## Staphylococcus aureus SAOUHSC_01459 (DUF4889 domain-containing protein) [Q2FYI7]

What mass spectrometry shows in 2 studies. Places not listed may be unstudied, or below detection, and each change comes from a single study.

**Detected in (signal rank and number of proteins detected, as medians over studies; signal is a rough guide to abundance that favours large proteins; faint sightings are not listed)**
cultured cells — no. 980 of 1500 (1 study)

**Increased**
monensin-resistant mutant 1 vs susceptible parent strain [Staphylococcus aureus USA300 JE2 strains grown in Mueller-Hinton broth]: 1.4-fold (n=2)
monensin-resistant mutant 2 vs susceptible parent strain [Staphylococcus aureus USA300 JE2 strains grown in Mueller-Hinton broth]: 1.5-fold (n=2)
monensin-resistant mutant 3 vs susceptible parent strain [Staphylococcus aureus USA300 JE2 strains grown in Mueller-Hinton broth]: 1.8-fold (n=2)
monensin-resistant mutant 4 vs susceptible parent strain [Staphylococcus aureus USA300 JE2 strains grown in Mueller-Hinton broth]: 1.6-fold (n=2)

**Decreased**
3.13 µM I16 vs DMSO, exponential phase [Staphylococcus aureus NCTC 8325 cultures in exponential growth phase]: 4.5-fold (n=3)